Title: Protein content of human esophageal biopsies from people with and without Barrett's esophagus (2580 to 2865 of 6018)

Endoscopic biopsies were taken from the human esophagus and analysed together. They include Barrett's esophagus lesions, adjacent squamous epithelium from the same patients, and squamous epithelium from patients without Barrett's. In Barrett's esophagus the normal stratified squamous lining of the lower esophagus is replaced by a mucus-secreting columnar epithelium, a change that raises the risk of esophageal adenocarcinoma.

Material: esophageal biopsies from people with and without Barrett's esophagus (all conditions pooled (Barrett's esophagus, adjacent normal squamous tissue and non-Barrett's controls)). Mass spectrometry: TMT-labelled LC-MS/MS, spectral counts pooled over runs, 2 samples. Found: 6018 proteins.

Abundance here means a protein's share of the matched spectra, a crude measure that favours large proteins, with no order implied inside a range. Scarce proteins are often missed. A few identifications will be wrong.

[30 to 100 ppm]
• AAMDC (Mth938 domain-containing protein)
• AASS (Alpha-aminoadipic semialdehyde synthase, mitochondrial)
• ABCB7 (Iron-sulfur clusters transporter ABCB7, mitochondrial)
• ABR (Active breakpoint cluster region-related protein)
• ACOT13 (Acyl-coenzyme A thioesterase 13)
• ACSM3 (Acyl-coenzyme A synthetase ACSM3, mitochondrial)
• ADPRS (ADP-ribosylhydrolase ARH3)
• AGO2 (Protein argonaute-2)
• AKAP1 (A-kinase anchor protein 1, mitochondrial)
• AP1M1 (AP-1 complex subunit mu-1)
• AP1S1 (AP-1 complex subunit sigma-1A)
• AP2S1 (AP-2 complex subunit sigma)
• APIP (Methylthioribulose-1-phosphate dehydratase)
• APPL2 (DCC-interacting protein 13-beta)
• ARHGAP10 (Rho GTPase-activating protein 10)
• ARHGEF16 (Rho guanine nucleotide exchange factor 16)
• ARHGEF18 (Rho guanine nucleotide exchange factor 18)
• ARHGEF2 (Rho guanine nucleotide exchange factor 2)
• ARHGEF37 (Rho guanine nucleotide exchange factor 37)
• ARHGEF7 (Rho guanine nucleotide exchange factor 7)
• ASAP2 (Arf-GAP with SH3 domain, ANK repeat and PH domain-containing protein 2)
• ASNS (Asparagine synthetase [glutamine-hydrolyzing])
• ATP11B (Phospholipid-transporting ATPase IF)
• ATP2C1 (Calcium-transporting ATPase type 2C member 1)
• ATP6V0A1 (V-type proton ATPase 116 kDa subunit a 1)
• BAX (Apoptosis regulator BAX)
• BAZ1B (Tyrosine-protein kinase BAZ1B)
• BCAP29 (B-cell receptor-associated protein 29)
• BCAS2 (Pre-mRNA-splicing factor SPF27)
• BPNT2 (Golgi-resident adenosine 3',5'-bisphosphate 3'-phosphatase)
• CAPNS2 (Calpain small subunit 2)
• CARS2 (Probable cysteine--tRNA ligase, mitochondrial)
• CASP4 (Caspase-4)
• CASP7 (Caspase-7)
• CAVIN2 (Caveolae-associated protein 2)
• CBX1 (Chromobox protein homolog 1)
• CCDC93 (Coiled-coil domain-containing protein 93)
• CD99 (CD99 antigen)
• CHCHD6 (MICOS complex subunit MIC25)
• CHMP4A (Charged multivesicular body protein 4a)
• CIAO1 (Probable cytosolic iron-sulfur protein assembly protein CIAO1)
• CLDN18 (Claudin-18)
• CLPS (Colipase)
• CLPX (ATP-dependent clpX-like chaperone, mitochondrial)
• CLTA (Clathrin light chain A)
• COBL (Protein cordon-bleu)
• COLGALT1 (Procollagen galactosyltransferase 1)
• COPS7A (COP9 signalosome complex subunit 7a)
• COQ3 (Ubiquinone biosynthesis O-methyltransferase, mitochondrial)
• COQ5 (2-methoxy-6-polyprenyl-1,4-benzoquinol methylase, mitochondrial)
• CPA1 (Carboxypeptidase A1)
• CRCT1 (Cysteine-rich C-terminal protein 1)
• CRNKL1 (Crooked neck-like protein 1)
• CRYBG3 (Very large A-kinase anchor protein)
• DAP3 (Small ribosomal subunit protein mS29)
• DDRGK1 (DDRGK domain-containing protein 1)
• DDX27 (Probable ATP-dependent RNA helicase DDX27)
• DEF6 (Differentially expressed in FDCP 6 homolog)
• DEFA3 (Neutrophil defensin 3)
• DENND10 (DENN domain-containing protein 10)
• DENND4C (DENN domain-containing protein 4C)
• DFFA (DNA fragmentation factor subunit alpha)
• DHX38 (Pre-mRNA-splicing factor ATP-dependent RNA helicase PRP16)
• DOCK1 (Dedicator of cytokinesis protein 1)
• DUT (Deoxyuridine 5'-triphosphate nucleotidohydrolase, mitochondrial)
• DYNLRB1 (Dynein light chain roadblock-type 1)
• EEFSEC (Selenocysteine-specific elongation factor)
• EHD3 (EH domain-containing protein 3)
• EIF2B4 (Translation initiation factor eIF2B subunit delta)
• EIF4G3 (Eukaryotic translation initiation factor 4 gamma 3)
• ELOA (Elongin-A)
• EML1 (Echinoderm microtubule-associated protein-like 1)
• ENDOD1 (Endonuclease domain-containing 1 protein)
• ENOSF1 (Mitochondrial enolase superfamily member 1)
• ENTPD1 (Ectonucleoside triphosphate diphosphohydrolase 1)
• EPHB3 (Ephrin type-B receptor 3)
• EPN3 (Epsin-3)
• EPS15 (Epidermal growth factor receptor substrate 15)
• ERBIN (Erbin)
• FABP3 (Fatty acid-binding protein, heart)
• FAM3B (Protein FAM3B)
• FAM91A1 (Protein FAM91A1)
• FARP2 (FERM, ARHGEF and pleckstrin domain-containing protein 2)
• FBN2 (Fibrillin-2)
• FER1L6 (Fer-1-like protein 6)
• FKBP9 (Peptidyl-prolyl cis-trans isomerase FKBP9)
• FMO2 (Flavin-containing monooxygenase 2)
• FNTA (Protein farnesyltransferase/geranylgeranyltransferase type-1 subunit alpha)
• FUT6 (4-galactosyl-N-acetylglucosaminide 3-alpha-L-fucosyltransferase FUT6)
• GATAD2B (Transcriptional repressor p66-beta)
• GCC2 (GRIP and coiled-coil domain-containing protein 2)
• GEMIN5 (Gem-associated protein 5)
• GHITM (Growth hormone-inducible transmembrane protein)
• GLRX (Glutaredoxin-1)
• GLRX5 (Glutaredoxin-related protein 5, mitochondrial)
• GMFB (Glia maturation factor beta)
• GNA11 (Guanine nucleotide-binding protein subunit alpha-11)
• GOLGA1 (Golgin subfamily A member 1)
• GOLPH3 (Golgi phosphoprotein 3)
• GOLPH3L (Golgi phosphoprotein 3-like)
• GPHN (Gephyrin)
• GPT (Alanine aminotransferase 1)
• GTF3C4 (General transcription factor 3C polypeptide 4)
• GUK1 (Guanylate kinase)
• H2BC26 (Histone H2B type 3-B)
• HEBP1 (Heme-binding protein 1)
• HOOK3 (Protein Hook homolog 3)
• HS1BP3 (HCLS1-binding protein 3)
• HTATSF1 (17S U2 SnRNP complex component HTATSF1)
• IGKV2D-29 (Immunoglobulin kappa variable 2D-29)
• IK (Protein Red)
• ILKAP (Integrin-linked kinase-associated serine/threonine phosphatase 2C)
• ITGB2 (Integrin beta-2)
• KGD4 (Alpha-ketoglutarate dehydrogenase component 4)
• KLC4 (Kinesin light chain 4)
• KLK12 (Kallikrein-12)
• KRT72 (Keratin, type II cytoskeletal 72)
• KRT76 (Keratin, type II cytoskeletal 2 oral)
• L2HGDH (L-2-hydroxyglutarate dehydrogenase, mitochondrial)
• LAMP2 (Lysosome-associated membrane glycoprotein 2)
• LEMD3 (Inner nuclear membrane protein Man1)
• LGMN (Legumain)
• LLGL1 (Lethal(2) giant larvae protein homolog 1)
• LPCAT3 (Lysophospholipid acyltransferase 5)
• LYAR (Cell growth-regulating nucleolar protein)
• MAIP1 (m-AAA protease-interacting protein 1, mitochondrial)
• MAN2A1 (Alpha-mannosidase 2)
• MAN2B1 (Lysosomal alpha-mannosidase)
• MAP2K3 (Dual specificity mitogen-activated protein kinase kinase 3)
• MAP2K4 (Dual specificity mitogen-activated protein kinase kinase 4)
• MAP4K4 (Mitogen-activated protein kinase kinase kinase kinase 4)
• MCM7 (DNA replication licensing factor MCM7)
• MESD (LRP chaperone MESD)
• MGMT (Methylated-DNA--protein-cysteine methyltransferase)
• MIOS (GATOR2 complex protein MIOS)
• MIPEP (Mitochondrial intermediate peptidase)
• MPI (Mannose-6-phosphate isomerase)
• MPRIP (Myosin phosphatase Rho-interacting protein)
• MRI1 (Methylthioribose-1-phosphate isomerase)
• MRPL15 (Large ribosomal subunit protein uL15m)
• MRPL24 (Large ribosomal subunit protein uL24m)
• MRPL3 (Large ribosomal subunit protein uL3m)
• MRPL45 (Large ribosomal subunit protein mL45)
• MRPL47 (Large ribosomal subunit protein uL29m)
• MRPS5 (Small ribosomal subunit protein uS5m)
• MRRF (Ribosome-recycling factor, mitochondrial)
• MRTO4 (mRNA turnover protein 4 homolog)
• MTCH1 (Mitochondrial carrier homolog 1)
• MTM1 (Myotubularin)
• MVK (Mevalonate kinase)
• NAT10 (RNA cytidine acetyltransferase)
• NBEAL1 (Neurobeachin-like protein 1)
• NDUFB11 (NADH dehydrogenase [ubiquinone] 1 beta subcomplex subunit 11, mitochondrial)
• NDUFB7 (NADH dehydrogenase [ubiquinone] 1 beta subcomplex subunit 7)
• NEGR1 (Neuronal growth regulator 1)
• NFIA (Nuclear factor 1 A-type)
• NFIC (Nuclear factor 1 C-type)
• NHERF2 (Na(+)/H(+) exchange regulatory cofactor NHE-RF2)
• NIPBL (Nipped-B-like protein)
• NIPSNAP3A (Protein NipSnap homolog 3A)
• NME3 (Nucleoside diphosphate kinase 3)
• NUDT9 (ADP-ribose pyrophosphatase, mitochondrial)
• NUF2 (Kinetochore protein Nuf2)
• NUMB (Protein numb homolog)
• NUP107 (Nuclear pore complex protein Nup107)
• NUP50 (Nuclear pore complex protein Nup50)
• OGT (UDP-N-acetylglucosamine--peptide N-acetylglucosaminyltransferase 110 kDa subunit)
• OXR1 (Oxidation resistance protein 1)
• PACSIN3 (Protein kinase C and casein kinase substrate in neurons protein 3)
• PAFAH1B3 (Platelet-activating factor acetylhydrolase IB subunit alpha1)
• PAWR (PRKC apoptosis WT1 regulator protein)
• PAXX (Protein PAXX)
• PBRM1 (Protein polybromo-1)
• PDK1 ([Pyruvate dehydrogenase (acetyl-transferring)] kinase isozyme 1, mitochondrial)
• PDPR (Pyruvate dehydrogenase phosphatase regulatory subunit, mitochondrial)
• PEA15 (Astrocytic phosphoprotein PEA-15)
• PELO (Protein pelota homolog)
• PFDN6 (Prefoldin subunit 6)
• PFKFB2 (6-phosphofructo-2-kinase/fructose-2,6-bisphosphatase 2)
• PGAM5 (Serine/threonine-protein phosphatase PGAM5, mitochondrial)
• PHPT1 (14 kDa phosphohistidine phosphatase)
• PIGR (Polymeric immunoglobulin receptor)
• PIN1 (Peptidyl-prolyl cis-trans isomerase NIMA-interacting 1)
• PLXNA2 (Plexin-A2)
• POLDIP2 (Polymerase delta-interacting protein 2)
• POLDIP3 (Polymerase delta-interacting protein 3)
• PON1 (Serum paraoxonase/arylesterase 1)
• PPCS (Phosphopantothenate--cysteine ligase)
• PPP1R10 (Serine/threonine-protein phosphatase 1 regulatory subunit 10)
• PPP1R11 (E3 ubiquitin-protein ligase PPP1R11)
• PPP2R5A (Serine/threonine-protein phosphatase 2A 56 kDa regulatory subunit alpha isoform)
• PPP4C (Serine/threonine-protein phosphatase 4 catalytic subunit)
• PPP6C (Serine/threonine-protein phosphatase 6 catalytic subunit)
• PPT1 (Palmitoyl-protein thioesterase 1)
• PRCP (Lysosomal Pro-X carboxypeptidase)
• PRP4K (Serine/threonine-protein kinase PRP4 homolog)
• PRPSAP1 (Phosphoribosyl pyrophosphate synthase-associated protein 1)
• PRXL2B (Prostamide/prostaglandin F synthase)
• PSMB10 (Proteasome subunit beta type-10)
• PTPN1 (Tyrosine-protein phosphatase non-receptor type 1)
• PTRHD1 (Putative peptidyl-tRNA hydrolase PTRHD1)
• PUS1 (Pseudouridylate synthase 1 homolog)
• PYCR2 (Pyrroline-5-carboxylate reductase 2)
• RAD23A (UV excision repair protein RAD23 homolog A)
• RBBP6 (E3 ubiquitin-protein ligase RBBP6)
• RBM26 (RNA-binding protein 26)
• RDH13 (Retinol dehydrogenase 13)
• RDH14 (Retinol dehydrogenase 14)
• RHCG (Ammonium transporter Rh type C)
• RIC8A (Chaperone Ric-8A)
• RIGI (Antiviral innate immune response receptor RIG-I)
• RIPK1 (Receptor-interacting serine/threonine-protein kinase 1)
• RMDN1 (Regulator of microtubule dynamics protein 1)
• RPIA (Ribose-5-phosphate isomerase)
• RRP12 (RRP12-like protein)
• RTCA (RNA 3'-terminal phosphate cyclase)
• RTN3 (Reticulon-3)
• SAFB2 (Scaffold attachment factor B2)
• SEC11C (Signal peptidase complex catalytic subunit SEC11C)
• SEC24A (Protein transport protein Sec24A)
• SELENOH (Selenoprotein H)
• SEMA4B (Semaphorin-4B)
• SERPINA4 (Kallistatin)
• SFXN3 (Sideroflexin-3)
• SGTA (Small glutamine-rich tetratricopeptide repeat-containing protein alpha)
• SLAIN2 (SLAIN motif-containing protein 2)
• SLC16A1 (Monocarboxylate transporter 1)
• SMAP (Small acidic protein)
• SMARCA2 (SWI/SNF-related matrix-associated actin-dependent regulator of chromatin subfamily A member 2)
• SMCHD1 (Structural maintenance of chromosomes flexible hinge domain-containing protein 1)
• SNCA (Alpha-synuclein)
• SNTB1 (Beta-1-syntrophin)
• SNW1 (SNW domain-containing protein 1)
• SPECC1L (Cytospin-A)
• SQSTM1 (Sequestosome-1)
• SRSF11 (Serine/arginine-rich splicing factor 11)
• SSR4 (Translocon-associated protein subunit delta)
• ST6GALNAC1 (Alpha-N-acetylgalactosaminide alpha-2,6-sialyltransferase 1)
• STAG2 (Cohesin subunit SA-2)
• STK4 (Serine/threonine-protein kinase 4)
• SUOX (Sulfite oxidase, mitochondrial)
• TACO1 (Translational activator of cytochrome c oxidase 1)
• TBC1D5 (TBC1 domain family member 5)
• TBCB (Tubulin-folding cofactor B)
• TBCE (Tubulin-specific chaperone E)
• TBL1XR1 (F-box-like/WD repeat-containing protein TBL1XR1)
• TGFB1I1 (Transforming growth factor beta-1-induced transcript 1 protein)
• THEM6 (Protein THEM6)
• THOC3 (THO complex subunit 3)
• THSD4 (Thrombospondin type-1 domain-containing protein 4)
• THYN1 (Thymocyte nuclear protein 1)
• TIAL1 (Nucleolysin TIAR)
• TIMM10 (Mitochondrial import inner membrane translocase subunit Tim10)
• TMA7 (Translation machinery-associated protein 7)
• TMED3 (Transmembrane emp24 domain-containing protein 3)
• TMEM126A (Transmembrane protein 126A)
• TMX3 (Protein disulfide-isomerase TMX3)
• TNPO3 (Transportin-3)
• TOMM22 (Mitochondrial import receptor subunit TOM22 homolog)
• TPRG1 (Tumor protein p63-regulated gene 1 protein)
• TRIP6 (Thyroid receptor-interacting protein 6)
• TSNAX (Translin-associated protein X)
• TSPO (Translocator protein)
• TTC38 (Tetratricopeptide repeat protein 38)
• U2AF1 (Splicing factor U2AF 35 kDa subunit)
• UBA7 (Ubiquitin-like modifier-activating enzyme 7)
• UBAP2 (Ubiquitin-associated protein 2)
• UBE2D3 (Ubiquitin-conjugating enzyme E2 D3)
• UBE3A (Ubiquitin-protein ligase E3A)
• UBLCP1 (Ubiquitin-like domain-containing CTD phosphatase 1)
• UBR5 (E3 ubiquitin-protein ligase UBR5)
• UFSP2 (Ufm1-specific protease 2)
• UNC13D (Protein unc-13 homolog D)
• UQCR10 (Cytochrome b-c1 complex subunit 9)
• VBP1 (Prefoldin subunit 3)
• VPS4A (Vacuolar protein sorting-associated protein 4A)
• WDR11 (WD repeat-containing protein 11)
• WDR33 (pre-mRNA 3' end processing protein WDR33)
• YTHDC1 (YTH domain-containing protein 1)
• YTHDF3 (YTH domain-containing family protein 3)
• ZC3H14 (Zinc finger CCCH domain-containing protein 14)
• ZC3H15 (Zinc finger CCCH domain-containing protein 15)
• ZC3H4 (Zinc finger CCCH domain-containing protein 4)
• ZMAT2 (Zinc finger matrin-type protein 2)
• ZNF268 (Zinc finger protein 268)
• ZW10 (Centromere/kinetochore protein zw10 homolog)